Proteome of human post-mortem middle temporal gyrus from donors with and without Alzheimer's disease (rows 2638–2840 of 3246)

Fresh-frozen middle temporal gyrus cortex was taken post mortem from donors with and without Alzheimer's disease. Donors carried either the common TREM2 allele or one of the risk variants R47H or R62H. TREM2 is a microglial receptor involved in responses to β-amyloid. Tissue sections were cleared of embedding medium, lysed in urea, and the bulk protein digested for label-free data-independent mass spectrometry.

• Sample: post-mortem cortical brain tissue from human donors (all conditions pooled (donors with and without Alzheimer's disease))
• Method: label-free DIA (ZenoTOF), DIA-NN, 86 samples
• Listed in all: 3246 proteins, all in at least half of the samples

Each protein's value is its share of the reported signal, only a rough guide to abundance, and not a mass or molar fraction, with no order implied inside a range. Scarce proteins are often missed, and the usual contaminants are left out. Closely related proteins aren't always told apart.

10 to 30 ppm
gene	description
ACAD9	Complex I assembly factor ACAD9, mitochondrial
ACOT8	Acyl-coenzyme A thioesterase 8
ACSF3	Malonate--CoA ligase ACSF3, mitochondrial
ADAM10	Disintegrin and metalloproteinase domain-containing protein 10
ADO	2-aminoethanethiol dioxygenase
AKT3	RAC-gamma serine/threonine-protein kinase
AP3M1	AP-3 complex subunit mu-1
AP3S2	AP-3 complex subunit sigma-2
APBA1	Amyloid-beta A4 precursor protein-binding family A member 1
APBA2	Amyloid-beta A4 precursor protein-binding family A member 2
ARFGEF2	Brefeldin A-inhibited guanine nucleotide-exchange protein 2
ARHGEF6	Rho guanine nucleotide exchange factor 6
ARL6IP1	ADP-ribosylation factor-like protein 6-interacting protein 1
ARMC10	Armadillo repeat-containing protein 10
ARMC8	Armadillo repeat-containing protein 8
ARMCX3	Armadillo repeat-containing X-linked protein 3
ARMT1	Damage-control phosphatase ARMT1
ASPA	Aspartoacylase
ATP1B3	Sodium/potassium-transporting ATPase subunit beta-3
BAG5	BAG family molecular chaperone regulator 5
BAX	Apoptosis regulator BAX
BCKDHB	2-oxoisovalerate dehydrogenase subunit beta, mitochondrial
BCKDK	Branched-chain alpha-ketoacid dehydrogenase kinase
BCL2L13	Bcl-2-like protein 13
BCR	Breakpoint cluster region protein
C12orf57	Protein C10
CACNB3	Voltage-dependent L-type calcium channel subunit beta-3
CAPN5	Calpain-5
CAST	Calpastatin
CASTOR2	Cytosolic arginine sensor for mTORC1 subunit 2
CDIP1	Cell death-inducing p53-target protein 1
CELF4	CUGBP Elav-like family member 4
CEP41	Centrosomal protein of 41 kDa
CFB	Complement factor B
CHGA	Chromogranin-A
CHMP2B	Charged multivesicular body protein 2b
CHP1	Calcineurin B homologous protein 1
CLIP1	CAP-Gly domain-containing linker protein 1
CLYBL	Citramalyl-CoA lyase, mitochondrial
CNK3/IPCEF1	CNK3/IPCEF1 fusion protein
COL14A1	Collagen alpha-1(XIV) chain
COMMD2	COMM domain-containing protein 2
COMMD3	COMM domain-containing protein 3
COMMD9	COMM domain-containing protein 9
COPB1	Coatomer subunit beta
COQ8A	Atypical kinase COQ8A, mitochondrial
COX7A1	Cytochrome c oxidase subunit 7A1, mitochondrial
CPOX	Oxygen-dependent coproporphyrinogen-III oxidase, mitochondrial
CRYZL1	Quinone oxidoreductase-like protein 1
CXADR	Coxsackievirus and adenovirus receptor
CYB5A	Cytochrome b5
CYB5B	Cytochrome b5 type B
DAAM2	Disheveled-associated activator of morphogenesis 2
DAZAP1	DAZ-associated protein 1
DDOST	Dolichyl-diphosphooligosaccharide--protein glycosyltransferase 48 kDa subunit
DDX42	ATP-dependent RNA helicase DDX42
DHRS4	Dehydrogenase/reductase SDR family member 4
DNAJC11	DnaJ homolog subfamily C member 11
DNAJC3	DnaJ homolog subfamily C member 3
DNAJC8	DnaJ homolog subfamily C member 8
DPP3	Dipeptidyl peptidase 3
DPY30	Protein dpy-30 homolog
DRG1	Developmentally-regulated GTP-binding protein 1
DRG2	Developmentally-regulated GTP-binding protein 2
DTX3	Probable E3 ubiquitin-protein ligase DTX3
EDIL3	EGF-like repeat and discoidin I-like domain-containing protein 3
EPM2A	Laforin
EPS15	Epidermal growth factor receptor substrate 15
F3	Tissue factor
FDX1	Adrenodoxin, mitochondrial
FKBP5	Peptidyl-prolyl cis-trans isomerase FKBP5
FMN2	Formin-2
FMR1	Fragile X messenger ribonucleoprotein 1
FUNDC2	FUN14 domain-containing protein 2
GABRB2	Gamma-aminobutyric acid receptor subunit beta-2
GGA3	ADP-ribosylation factor-binding protein GGA3
GOPC	Golgi-associated PDZ and coiled-coil motif-containing protein
GPSM1	G-protein-signaling modulator 1
GRIA3	Glutamate receptor 3
GRIN1	Glutamate receptor ionotropic, NMDA 1
GRM3	Metabotropic glutamate receptor 3
GUCY1A1	Guanylate cyclase soluble subunit alpha-1
HECW2	E3 ubiquitin-protein ligase HECW2
HEXB	Beta-hexosaminidase subunit beta
HMGA1	High mobility group protein HMG-I/HMG-Y
HMGB2	High mobility group protein B2
HMGCL	Hydroxymethylglutaryl-CoA lyase, mitochondrial
HOOK3	Protein Hook homolog 3
HSPBP1	Hsp70-binding protein 1
HTATIP2	Protein HTATIP2
IBA57	Iron-sulfur cluster assembly factor IBA57, mitochondrial
IFT27	Intraflagellar transport protein 27 homolog
IGLL5	Immunoglobulin lambda-like polypeptide 5
IPO9	Importin-9
ITFG1	T-cell immunomodulatory protein
ITIH4	Inter-alpha-trypsin inhibitor heavy chain H4
ITPR1	Inositol 1,4,5-trisphosphate-gated calcium channel ITPR1
KATNB1	Katanin p80 WD40 repeat-containing subunit B1
KCNMA1	Calcium-activated potassium channel subunit alpha-1
KCNQ2	Potassium voltage-gated channel subfamily KQT member 2
KCTD21	BTB/POZ domain-containing protein KCTD21
LARS2	Leucine--tRNA ligase, mitochondrial
LDHD	Probable D-lactate dehydrogenase, mitochondrial
LGI4	Leucine-rich repeat LGI family member 4
LMAN1	Protein ERGIC-53
LPP	Lipoma-preferred partner
LSM14B	Protein LSM14 homolog B
LYRM7	Complex III assembly factor LYRM7
MAGOHB	Protein mago nashi homolog 2
MIEN1	Migration and invasion enhancer 1
MRPL1	Large ribosomal subunit protein uL1m
MRPL13	Large ribosomal subunit protein uL13m
MRPL15	Large ribosomal subunit protein uL15m
MRPL19	Large ribosomal subunit protein bL19m
MRPL4	Large ribosomal subunit protein uL4m
MRPS22	Small ribosomal subunit protein mS22
MSRA	Mitochondrial peptide methionine sulfoxide reductase
MTIF2	Translation initiation factor IF-2, mitochondrial
MTM1	Myotubularin
MTMR12	Myotubularin-related protein 12
NAA15	N-alpha-acetyltransferase 15, NatA auxiliary subunit
NCK1	SH2/SH3 adapter protein NCK1
NDUFA1	NADH dehydrogenase [ubiquinone] 1 alpha subcomplex subunit 1
NDUFB6	NADH dehydrogenase [ubiquinone] 1 beta subcomplex subunit 6
NDUFB8	NADH dehydrogenase [ubiquinone] 1 beta subcomplex subunit 8, mitochondrial
NEK7	Serine/threonine-protein kinase Nek7
NELL2	Protein kinase C-binding protein NELL2
NFU1	NFU1 iron-sulfur cluster scaffold homolog, mitochondrial
NOL3	Nucleolar protein 3
NRBP2	Nuclear receptor-binding protein 2
NRN1	Neuritin
OSBPL2	Oxysterol-binding protein-related protein 2
PACS2	Phosphofurin acidic cluster sorting protein 2
PALLD	Palladin
PCK2	Phosphoenolpyruvate carboxykinase [GTP], mitochondrial
PCYT1A	Choline-phosphate cytidylyltransferase A
PDE6D	Retinal rod rhodopsin-sensitive cGMP 3',5'-cyclic phosphodiesterase subunit delta
PEX14	Peroxisomal membrane protein PEX14
PIK3C3	Phosphatidylinositol 3-kinase catalytic subunit type 3
PIN4	Peptidyl-prolyl cis-trans isomerase NIMA-interacting 4
PITPNB	Phosphatidylinositol transfer protein beta isoform
PLEKHA2	Pleckstrin homology domain-containing family A member 2
PLXNB1	Plexin-B1
PNMA8B	Paraneoplastic antigen-like protein 8B
PPAT	Amidophosphoribosyltransferase
PPP2R5B	Serine/threonine-protein phosphatase 2A 56 kDa regulatory subunit beta isoform
PRNP	Major prion protein
PRUNE1	Exopolyphosphatase PRUNE1
PSD2	PH and SEC7 domain-containing protein 2
PSMB8	Proteasome subunit beta type-8
PTK2	Focal adhesion kinase 1
PUDP	Pseudouridine-5'-phosphatase
RAB3GAP1	Rab3 GTPase-activating protein catalytic subunit
RBM12	RNA-binding protein 12
RIN1	Ras and Rab interactor 1
RMDN1	Regulator of microtubule dynamics protein 1
RNF123	E3 ubiquitin-protein ligase RNF123
RNMT	mRNA cap guanine-N(7) methyltransferase
RPE	Ribulose-phosphate 3-epimerase
RPN2	Dolichyl-diphosphooligosaccharide--protein glycosyltransferase subunit 2
RPS15	Small ribosomal subunit protein uS19
S100A11	Protein S100-A11
SAMM50	Sorting and assembly machinery component 50 homolog
SCAMP3	Secretory carrier-associated membrane protein 3
SCG5	Neuroendocrine protein 7B2
SESTD1	SEC14 domain and spectrin repeat-containing protein 1
SETD7	Histone-lysine N-methyltransferase SETD7
SHANK1	SH3 and multiple ankyrin repeat domains protein 1
SIRT3	NAD-dependent protein deacetylase sirtuin-3, mitochondrial
SLC16A1	Monocarboxylate transporter 1
SLC1A4	Neutral amino acid transporter A
SLC25A24	Mitochondrial adenyl nucleotide antiporter SLC25A24
SLC2A1	Solute carrier family 2, facilitated glucose transporter member 1
SMC3	Structural maintenance of chromosomes protein 3
SNX9	Sorting nexin-9
SOD3	Extracellular superoxide dismutase [Cu-Zn]
SPRYD4	SPRY domain-containing protein 4
SRSF9	Serine/arginine-rich splicing factor 9
STAU1	Double-stranded RNA-binding protein Staufen homolog 1
STUM	Protein stum homolog
SULT1A1	Sulfotransferase 1A1
SYT2	Synaptotagmin-2
TAF15	TATA-binding protein-associated factor 2N
TANC2	Protein TANC2
TAX1BP1	Tax1-binding protein 1
TERF2IP	Telomeric repeat-binding factor 2-interacting protein 1
TMX4	Thioredoxin-related transmembrane protein 4
TNS3	Tensin-3
TRMT10C	tRNA methyltransferase 10 homolog C
UBE2V1	Ubiquitin-conjugating enzyme E2 variant 1
UBE2Z	Ubiquitin-conjugating enzyme E2 Z
UBE4A	Ubiquitin conjugation factor E4 A
UBLCP1	Ubiquitin-like domain-containing CTD phosphatase 1
UBXN4	UBX domain-containing protein 4
UFC1	Ubiquitin-fold modifier-conjugating enzyme 1
VCPIP1	Deubiquitinating protein VCPIP1
VPS13A	Intermembrane lipid transfer protein VPS13A
VPS50	Syndetin
WASHC4	WASH complex subunit 4
WIPF3	WAS/WASL-interacting protein family member 3
XPOT	Exportin-T
YOD1	Ubiquitin thioesterase OTU1
ZNF512	Zinc finger protein 512